# L2hgdh, L-2-hydroxyglutarate dehydrogenase, mitochondrial in Mus musculus

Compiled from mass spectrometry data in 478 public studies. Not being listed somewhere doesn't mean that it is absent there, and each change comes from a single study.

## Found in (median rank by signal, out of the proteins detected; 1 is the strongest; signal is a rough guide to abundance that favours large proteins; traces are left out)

  sperm	no. 250 of 4200 (3 studies, 160 to 570)
  kidney tubules	no. 550 of 6100 (2 studies, 380 to 720)
  left ventricle	no. 770 of 4700 (6 studies, 580 to 1100)
  right ventricle	no. 840 of 4800 (4 studies, 720 to 1100)
  heart left ventricle	no. 700 of 3200 (6 studies, 260 to 840)
  kidney cortex	no. 510 of 1700 (1 study)
  skeletal muscle fibers	no. 580 of 1800 (1 study)
  gastric epithelial cells	no. 900 of 4400 (1 study)
  calvarial osteoblasts	no. 960 of 4800 (1 study)
  left atrium	no. 1000 of 5300 (2 studies, 860 to 1200)
  cardiomyocytes	no. 590 of 1800 (3 studies, 400 to 970)
  kidney	no. 990 of 4800 (28 studies, middle half 830 to 1100)
  right atrium	no. 1100 of 5500 (2 studies, 870 to 1200)
  heart	no. 920 of 3700 (31 studies, middle half 810 to 1100)
  heart infarct border zone	no. 810 of 2900 (1 study)
  stomach	no. 1400 of 7700 (3 studies, 1200 to 4400)
  hepatocytes	no. 1000 of 3900 (5 studies, 540 to 2200)
  rectus femoris muscle	no. 860 of 2700 (1 study)
  liver	no. 1200 of 4800 (85 studies, middle half 1000 to 1500)
  gastrocnemius muscle	no. 1000 of 3400 (5 studies, 930 to 1400)
  mini-oocytes	no. 1300 of 6000 (1 study)
  round spermatids	no. 1400 of 6100 (2 studies, 1200 to 1500)
  GT1-7 cells	no. 1200 of 4200 (1 study)
  soleus muscle	no. 1300 of 4800 (5 studies, 720 to 1400)
  pancreas	no. 1700 of 7000 (3 studies, 1400 to 2100)
  muscle	no. 1200 of 3500 (2 studies, 960 to 1500)
  testis	no. 1500 of 5200 (9 studies, middle half 1400 to 2000)
  brown adipose tissue	no. 1400 of 4500 (10 studies, middle half 1100 to 1700)
  adipose tissue	no. 1700 of 6500 (1 study)
  dentate gyrus	no. 1300 of 3800 (2 studies, 990 to 1600)
  morula	no. 1400 of 4300 (2 studies, 1100 to 1600)
  diaphragm	no. 1700 of 6100 (1 study)
  blastocyst	no. 1400 of 4300 (4 studies, 1100 to 2100)
  primary hepatocytes	no. 1500 of 4900 (2 studies, 1000 to 2000)
  skeletal muscle	no. 1300 of 3500 (14 studies, middle half 1000 to 1500)
  tibialis anterior muscle	no. 1100 of 2500 (2 studies, 840 to 1300)
  hepatoma cells	no. 2100 of 8600 (1 study)
  nucleus accumbens	no. 1600 of 5400 (1 study)
  pancreatic islets	no. 1900 of 7200 (4 studies, 1400 to 2800)
  kidney glomerulus	no. 2100 of 8800 (1 study)
  Y1 cells	no. 1300 of 3400 (1 study)
  triceps brachii muscle	no. 1000 of 2000 (1 study)
  midbrain	no. 1700 of 5100 (1 study)
  colon epithelium (Mus musculus with Citrobacter rodentium)	no. 1900 of 6300 (1 study)
  8-cell embryo	no. 1500 of 3900 (2 studies, 1500 to 1600)
  thalamus	no. 2300 of 8800 (1 study)
  NSC-34 cells	no. 2000 of 6300 (1 study)
  hypothalamus	no. 2000 of 6300 (5 studies, 940 to 2900)
  alveolar type 2 cells	no. 1600 of 3700 (1 study)
  large intestine	no. 2300 of 7300 (1 study)
  cortex	no. 2000 of 5400 (2 studies, 1500 to 2500)
  quadriceps muscle	no. 1500 of 3100 (3 studies, 1200 to 1800)
  LM3 cells	no. 2100 of 5800 (1 study)
  striatum	no. 2200 of 6100 (6 studies, 1700 to 3700)
  brain	no. 2200 of 5600 (35 studies, middle half 1800 to 2500)
  full-grown oocytes	no. 1900 of 4200 (1 study)
  intestinal crypts	no. 1900 of 4100 (1 study)
  Neuro-2a cells	no. 2500 of 7200 (2 studies, 2300 to 2800)
  cerebral cortex	no. 2400 of 6500 (10 studies, middle half 2000 to 2400)
  cancer-associated fibroblasts	no. 2200 of 5500 (1 study)
  corpus callosum	no. 2200 of 5100 (2 studies, 2000 to 2400)
  olfactory bulb	no. 1900 of 3600 (3 studies, 1300 to 3600)
  small intestine epithelium	no. 2000 of 4200 (2 studies, 1900 to 2200)
  superior mesenteric artery	no. 1500 of 2400 (1 study)
  small cell lung cancer cells	no. 2400 of 5700 (1 study)
  lung adenocarcinoma cells	no. 2300 of 5500 (1 study)
  spermatocytes	no. 2700 of 7000 (1 study)
  colon	no. 2800 of 7500 (5 studies, 1400 to 6900)
  B16-F10 cells	no. 2700 of 7400 (1 study)
  hippocampus	no. 2200 of 4800 (31 studies, middle half 1800 to 2500)
  sciatic nerve	no. 2700 of 7000 (3 studies, 2400 to 4400)
  prefrontal cortex	no. 2400 of 5600 (4 studies, 2000 to 2900)
  glomerulus	no. 2300 of 5100 (4 studies, 2100 to 3100)
  colon epithelial cells	no. 2700 of 6800 (3 studies, 1700 to 2800)
  gonadal adipose tissue	no. 2600 of 6400 (1 study)
  mIMCD-3 cells	no. 2400 of 5100 (2 studies, 2000 to 2700)
  cerebellum	no. 2600 of 5700 (8 studies, middle half 1900 to 3600)
  forebrain	no. 3000 of 7600 (1 study)
  podocytes	no. 2900 of 7400 (1 study)
  thoracic aorta	no. 3000 of 7900 (1 study)
  brain endothelial cells	no. 2600 of 5500 (3 studies, 1400 to 3300)
  glomeruli	no. 3400 of 9700 (1 study)
  intestinal organoids	no. 2500 of 5300 (2 studies, 2500 to 2600)
  intestinal epithelial cells	no. 3000 of 7300 (1 study)
  ML-1 cells	no. 2900 of 7000 (1 study)
  paw skin	no. 2900 of 6900 (2 studies, 1700 to 4100)
  activated CD4+ T cells	no. 2400 of 4600 (2 studies, 2300 to 2500)
  submandibular gland	no. 2200 of 3900 (1 study)
  cortical astrocytes	no. 2900 of 6500 (1 study)
  pericytes	no. 2500 of 5000 (1 study)
  spinal cord	no. 2600 of 5400 (2 studies, 2200 to 3100)
  small intestine	no. 2800 of 6000 (2 studies, 2200 to 3400)
  astrocytes	no. 3000 of 6800 (2 studies, 1500 to 4500)
  lung	no. 3000 of 6600 (9 studies, middle half 2400 to 3900)
  hippocampal neurons	no. 3100 of 7300 (2 studies, 2500 to 3800)
  late 2-cell embryo	no. 2600 of 5200 (2 studies, 2200 to 3100)
  N9 microglia	no. 2900 of 6300 (1 study)
  frontal cortex	no. 2700 of 5400 (2 studies, 1800 to 3700)
  Th17 cells	no. 2900 of 6000 (1 study)
  pancreatic cancer organoids	no. 2700 of 5100 (1 study)
  reprogrammed hepatocytes	no. 2400 of 3800 (1 study)
  ovary	no. 3200 of 6900 (2 studies, 2900 to 3400)
  B cells	no. 3200 of 7000 (2 studies, 2800 to 3600)
  posterior presomitic mesoderm	no. 3400 of 7800 (1 study)
  retina	no. 3000 of 6100 (5 studies, 1000 to 4300)
  CGR8 cells	no. 3000 of 6000 (1 study)
  cultured hippocampal neurons	no. 2600 of 4400 (1 study)
  hematopoietic progenitor cells	no. 3200 of 6600 (1 study)
  gastruloids	no. 2800 of 5000 (1 study)
  LLC cells	no. 2900 of 5500 (1 study)
  embryonic stem cells	no. 3100 of 6100 (13 studies, middle half 2700 to 3400)
  muscle-tendon junction	no. 2300 of 3400 (1 study)
  mesangial cells	no. 2400 of 3500 (1 study)
  sublingual gland	no. 2500 of 3900 (1 study)
  jejunum	no. 3600 of 7600 (2 studies, 2900 to 4200)
  aorta	no. 2600 of 4200 (2 studies, 2100 to 3200)
  NIH-3T3 cells	no. 3200 of 6200 (4 studies, 2700 to 4300)
  late 1-cell embryo	no. 3000 of 5200 (2 studies, 2600 to 3400)
  proximal colon	no. 3200 of 5900 (1 study)
  naive CD4+ T cells	no. 2600 of 3800 (1 study)
  MIN6 cells	no. 3900 of 8300 (1 study)
  subcutaneous adipose tissue	no. 4000 of 8700 (1 study)
  fibroblasts	no. 3900 of 7900 (1 study)
  pancreatic epithelial cells	no. 3200 of 5400 (1 study)
  RAW264.7 cells	no. 3300 of 5700 (2 studies, 3200 to 3400)
  distal colon	no. 3400 of 6000 (1 study)
  intestine	no. 3500 of 6200 (2 studies, 1700 to 5200)
  IMG microglial cells	no. 3900 of 7700 (2 studies, 3000 to 4700)
  embryonic cerebral cortex	no. 3500 of 6200 (2 studies, 3200 to 3700)
  embryonic fibroblasts	no. 3700 of 6800 (11 studies, middle half 3300 to 4000)
  neural retina	no. 3600 of 6200 (2 studies, 2500 to 4600)
  lung fibroblasts	no. 3800 of 7100 (1 study)
  spermatogonia	no. 3900 of 7300 (1 study)
  BV-2 cells	no. 4100 of 8100 (1 study)
  Hepa 1-6 cells	no. 3600 of 6100 (2 studies, 2600 to 4500)
  primary neurons	no. 4400 of 9200 (1 study)
  microglia	no. 3900 of 7000 (3 studies, 3700 to 4700)
  cortical neurons	no. 3600 of 6000 (3 studies, 3600 to 4200)
  immortalized bone marrow-derived macrophages	no. 3700 of 6300 (1 study)
  forebrain excitatory neurons	no. 3200 of 4700 (1 study)
  Paneth cells (Mus musculus with Salmonella enterica)	no. 3200 of 4600 (1 study)
  visceral adipose tissue	no. 4400 of 8700 (1 study)
  colon (Mus musculus with Citrobacter rodentium)	no. 3300 of 4700 (1 study)
  activated B cells	no. 4200 of 7800 (2 studies)
  cardiac outflow tract	no. 3800 of 6200 (1 study)
  MH22a cells	no. 3800 of 6300 (1 study)
  C2C12 cells	no. 4100 of 7200 (1 study)
  epididymal white adipose tissue	no. 4000 of 6700 (2 studies, 3800 to 4100)
  subcutaneous white adipose tissue	no. 3800 of 6100 (3 studies, 2800 to 4200)
  T cells	no. 3900 of 6100 (1 study)
  BMA3.1A7 cells	no. 3700 of 5500 (1 study)
  spleen	no. 4500 of 8100 (3 studies, 3500 to 5300)
  gonadal white adipocytes	no. 4400 of 7600 (1 study)
  dorsal root ganglion	no. 4800 of 8800 (2 studies, 3200 to 6300)
  CD4+ T cells	no. 4400 of 7400 (3 studies, 3800 to 5000)
  somites	no. 4500 of 7500 (1 study)
  ileum	no. 4000 of 6100 (1 study)
  blood progenitor cells	no. 4700 of 8300 (1 study)
  J774A.1 cells	no. 4000 of 5900 (1 study)
  thymus	no. 4700 of 7900 (2 studies, 4200 to 5200)
  bone marrow	no. 4700 of 7600 (2 studies, 3700 to 5600)
  E0771 cells	no. 4200 of 6000 (1 study)
  primary myoblasts	no. 4200 of 6000 (1 study)
  CD8+ T cells	no. 4800 of 7700 (4 studies, 3200 to 5100)
  anterior presomitic mesoderm	no. 4800 of 7500 (1 study)
  lymph node T cells	no. 4800 of 7000 (1 study)
  spinal cord stem cell cultures	no. 5300 of 7700 (1 study)

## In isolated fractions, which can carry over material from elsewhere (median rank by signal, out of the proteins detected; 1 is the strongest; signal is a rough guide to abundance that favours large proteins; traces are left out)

  brain and spinal cord, myelin	no. 220 of 4400 (1 study)
  kidney tubular epithelial cells, mitochondria	no. 210 of 1400 (1 study)
  brown adipose tissue, mitochondria	no. 470 of 4300 (1 study)
  heart left ventricle, soluble fraction	no. 460 of 3800 (1 study)
  heart, mitochondria	no. 310 of 1700 (3 studies, 210 to 510)
  kidney, mitochondria	no. 250 of 1100 (2 studies, 190 to 320)
  skeletal muscle, mitochondria	no. 260 of 1000 (1 study)
  gastrocnemius muscle, soluble fraction	no. 540 of 4300 (1 study)
  liver, mitochondria	no. 430 of 2100 (4 studies, 370 to 580)
  heart, membranes	no. 720 of 4900 (1 study)
  skeletal muscle, soluble fraction	no. 590 of 3100 (1 study)
  liver, cytoplasm	no. 870 of 6600 (1 study)
  kidney, nuclear extract	no. 970 of 7200 (1 study)
  retina outer nuclear layer, outer nuclear layer	no. 720 of 3200 (1 study)
  kidney, extracted fraction	no. 630 of 2300 (1 study)
  brain, mitochondria	no. 650 of 2500 (2 studies, 410 to 890)
  liver, nuclear extract	no. 1200 of 6500 (1 study)
  cerebral cortex, synaptoneurosomes	no. 1600 of 8600 (1 study)
  hippocampus, synaptosomes	no. 1600 of 6400 (2 studies, 1300 to 1900)
  cerebral cortex, synaptosomes	no. 1600 of 6400 (2 studies, 1200 to 2100)
  small intestinal epithelial cells, membranes	no. 1700 of 6400 (1 study)
  striatum, synaptosomes	no. 2000 of 7800 (1 study)
  bone marrow, membranes	no. 2200 of 8500 (1 study)

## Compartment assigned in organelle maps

  mitochondrion	cortical neurons, primary neurons, liver, E14TG2a cells, RAW264.7 cells

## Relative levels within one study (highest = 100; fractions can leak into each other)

  kidney mitochondria 100, liver mitochondria 44, heart mitochondria 30, brown adipose tissue mitochondria 12
  kidney 100, liver 61, brain 36
  kidney 100, lung 5, thymus 1, spleen 1
  morula 100, blastocyst 99, 8-cell embryo 63, 4-cell embryo 41, down to MII oocytes 28
  BV-2 cells 100, microglia 48, cultured microglia 10
  kidney 100, liver 79, brain 44
  kidney 100, liver 44, heart 41, stomach 33, down to spleen 5
  dorsal spinal cord 100, paw skin 50, sciatic nerve 35, dorsal root ganglion 24
  fractions of 4T1 cells: blebbisomes 100, 2800 g pellet 50, motile vesicles 46, large extracellular vesicles 14, down to small extracellular vesicles 1

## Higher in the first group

  8-cell embryo vs 4-cell embryo, in mouse oocytes and preimplantation embryos: 1.5x (n=3)
  quizartinib (24 h) vs untreated, in mouse Ba/F3 cells expressing FLT3-ITD with the insertion in the juxtamembrane domain: 1.7x (n=4)
  4 weeks vs 1 week of age, in brain of C57BL/6J mice: 2.4x (n=9)
  CD3/CD28 activation for 48 h vs non-stimulated, empty vector, in primary CD4+ T cells from mice transduced with an empty vector: 1.7x (n=4)
  CYLD-deficient vs wild-type, day 3 of reprogramming, in mouse embryonic fibroblasts and early iPSC colonies during reprogramming with Yamanaka factors: 2x (n=3)
  CYLD-deficient vs wild-type, day 4 of reprogramming, in mouse embryonic fibroblasts and early iPSC colonies during reprogramming with Yamanaka factors: 2x (n=3)
  4 weeks vs 1 week of age, in kidney of C57BL/6J mice: 3.7x (n=10)
  Slc33a1 knockout with empty vector vs Slc33a1 cDNA add-back, in Slc33a1 knockout KPK mouse lung cancer cells: 1.8x (n=3)
  NPLC0393 vs no NPLC0393, both with CCl4, in liver of male C57BL/6 mice: 1.4x (n=3)
  IMT vs vehicle, both on a high-fat diet, in liver tissue of adult male C57BL/6N mice on a high-fat diet: 1.6x (n=3)
  4 weeks vs 1 week of age, in liver of C57BL/6J mice: 2.2x (n=10)
  4F mini-oocytes (day 21) vs in vivo fully grown oocytes, in oocyte-like cells (mini-oocytes) induced in culture from mouse embryonic stem cells vs fully grown oocytes collected from ovaries of mice: 2.2x (n=3)
  8F mini-oocytes (day 21) vs in vivo fully grown oocytes, in oocyte-like cells (mini-oocytes) induced in culture from mouse embryonic stem cells vs fully grown oocytes collected from ovaries of mice: 1.8x (n=3)
  24 h 2D culture of primary hepatocytes vs whole liver, in primary hepatocytes isolated from liver of adult male C57BL/6NTac mice and 2D-cultured vs liver of adult male C57BL/6NTac mice: 2x (n=8)
  zygotene vs leptotene spermatocytes, in sorted male germ cells from mouse testis: 2.7x (n=3)
  early pachytene vs zygotene spermatocytes, in sorted male germ cells from mouse testis: 1.6x (n=3)
  cold (5 °C) vs thermoneutral (30 °C), 3 weeks, in subcutaneous white adipose tissue of male C57BL/6J mice: 2.3x (n=5)

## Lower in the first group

  anti-CD40 + IL-4 (40 h) vs naive, in B cells purified from lymph nodes of adult C57BL/6 mice: 1.5x (n=3)
  Compound 27 Elovl1 inhibitor (7 days) vs vehicle, in membrane fraction of bone marrow cells from INR leukemic mice co-cultured with bone marrow endothelial cells: 2.4x (n=3)
  cold (6 °C) for 7 days vs thermoneutrality (30 °C), in crude mitochondrial fraction from brown adipose tissue of adult mice: 1.7x (n=3)
  germline Ucp1 knockout vs wild type, in brown adipose tissue of adult mice: 1.4x (n=8)
  high-fat diet vs normal chow diet, in interscapular brown adipose tissue of mice: 1.4x (n=4)
  wild-type C. rodentium-attached cells (6 dpi) vs uninfected, in EpCAM+ colonic epithelial cells sorted from distal colon of C57BL/6 mice: 2x (n=3)
  CRM12 C. rodentium-attached cells (6 dpi) vs uninfected, in EpCAM+ colonic epithelial cells sorted from distal colon of C57BL/6 mice: 1.7x (n=3)
  Hpb infection (day 14) vs naive, in mast cell ST2 cKO mice, in duodenum of adult MCPT5Cre x ST2f/f mast cell ST2 conditional knockout mice: 1.6x (n=4)
  serum/LIF steady state vs 2iL ground state, in mouse E14Tg2a embryonic stem cells: 1.5x (n=3)
  wild-type LSD1 rescue vs Lsd1 knockout, in mouse CCE embryonic stem cells: 1.3x (n=4)
  72 h vs 0 h, in mouse embryonic stem cell-derived gastruloids: 1.8x (n=3)
  96 h vs 0 h, in mouse embryonic stem cell-derived gastruloids: 1.6x (n=3)
  120 h vs 0 h, in mouse embryonic stem cell-derived gastruloids: 1.6x (n=3)
  heterozygous Chchd10 mutant knock-in vs wild type, in heart tissue of mice: 2x (n=4)
  AAV wild-type Rbm20 vs PBS, in wild-type mice, in hearts of mice: 1.6x (n=4)
  Rbm20-R636Q homozygous (DCM) vs wild type, both given PBS, in hearts of mice: 1.6x (n=4)
  Rbm20 R636Q knock-in vs wild type, in NP-40 soluble fraction of left ventricles of 14-17 week old mice: 1.4x (n=6)
  LPS (24 h) vs untreated, in immortalized mouse macrophages (wild type): 2x (n=3)
  wild-type Citrobacter rodentium infection vs uninfected, in intestinal epithelial cells isolated from the colon of mice: 1.5x (n=2)
  unilateral ureteral obstruction vs sham operation, in kidney of adult mice: 27x (n=5)
  liver-specific Uox knockout vs control, in kidney of mice with hepatocyte-specific Uox deletion and control mice: 1.5x (n=6)
  DEN-induced tumor vs saline-treated liver, in mitochondria isolated from liver of adult C3H/HeJ mice: 1.5x (n=8)
  DEN-induced tumor vs nontumor tissue of DEN-treated mice, in mitochondria isolated from liver of adult C3H/HeJ mice: 1.9x (n=9)
  Apc/Smad4 intestinal cancer cachexia vs wild-type littermates, males, in liver of C57BL/6N-background mice: 1.5x (n=2)
  SEKI melanoma xenograft cachexia vs tumour-free controls, males, in liver of BALB/c nude mice: 1.7x (n=2)
  CCl4 vs olive oil control, in liver of male C57BL/6 mice: 1.5x (n=3)
  hepatocyte Tsc1 knockout with RagA GTP vs wild type, in livers of adult female mice after 24 h fasting: 1.5x (n=4)
  advanced NASH (fibrotic) vs normal, in liver of mice: 1.6x (n=8)
  IgE and IL-4 vs untreated, in cultured primary mouse mast cells: 2.2x (n=4)
  IL-4 and IL-33 vs untreated, in cultured primary mouse mast cells: 2.5x (n=4)
  IgE, IL-4 and IL-33 vs untreated, in cultured primary mouse mast cells: 3.2x (n=4)
  postnatal day 5 vs day 2, in oocytes isolated from mouse ovaries: 2x (n=6)
  Pkp2 conditional knockout vs control, in right ventricle of mice: 2x (n=5)
  high-fat diet, L-NAME and chronic hypoxia vs standard chow diet, in right ventricle of adult mice: 1.8x (n=4)
  chronic hypoxia vs standard chow diet (normoxia), in right ventricle of adult mice: 1.5x (n=4)
  4 weeks vs 1 week of age, in spleen of C57BL/6J mice: 1.7x (n=10)
  smooth muscle-specific LRP1 knockout vs wild type, in superior mesenteric artery of 14-week-old mice: quantified only in wild type (n=4)
  human aromatase overexpression (AROM+) vs wild type, in testis of 11-month-old male mice: 1.8x (n=3)
  activin A vs control, in in vitro differentiated Th17 cells from mouse: 1.5x (n=6)

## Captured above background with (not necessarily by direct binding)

  astrocyte TurboID endfoot pull-down vs tdTomato control pull-down, both PBS-injected, in streptavidin pull-downs of biotinylated proteins from isolated cortical blood vessels of adult mice with astrocyte-specific AAV expression: quantified only in TurboID PBS (n=3)
  photocatalyst CAT-S labeling vs no-catalyst control, in streptavidin pull-downs of mitochondrial proximity-labeled proteins from dissociated kidney cells of healthy C57BL/6 mice: 2.3x (n=3)

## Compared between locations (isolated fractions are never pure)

  MoVes vs small EVs, in extracellular vesicles from mouse 4T1 breast cancer cells: 40x higher (n=3)
  MoVes vs large EVs, in extracellular vesicles from mouse 4T1 breast cancer cells: 2.8x higher (n=3)
  isolated brain endothelial cells vs full brain tissue, in Mus musculus: 1.6x lower (n=4)
  dorsal spinal cord vs dorsal root ganglia, in Mus musculus: 4.2x higher (n=6)
  heart vs brown adipose tissue, in Mus musculus mitochondria: 2.3x higher (n=5)
  heart vs skeletal muscle mitochondria, fed, in Mus musculus mitochondria: 1.6x lower (n=5)
  kidney vs liver, in Mus musculus mitochondria: 2.3x higher (n=5)
  kidney vs brain, in Mus musculus: 2.7x higher (n=2)
  kidney vs brain, in Mus musculus: 2.3x higher (n=2)
  kidney vs liver, ZT10, in Mus musculus nuclear extract: 2.1x higher (n=3)
  left atrium vs left ventricle, in heart tissue of mice: 1.5x lower (n=3)
  liver vs brain, in Mus musculus: 1.7x higher (n=2)
  liver vs brain, in Mus musculus: 1.8x higher (n=2)
  lung vs kidney, in Mus musculus: 24x lower (n=3)
  lung vs liver, ZT7, in Mus musculus nuclear extract: 5.7x lower (n=3)
  lung vs liver, ZT10, in Mus musculus nuclear extract: 6.4x lower (n=3)
  outer nuclear layer vs photoreceptor segments, in control mice, in Mus musculus: 2.7x higher (n=6)
  right atrium vs right ventricle, in heart tissue of mice: 1.6x lower (n=3)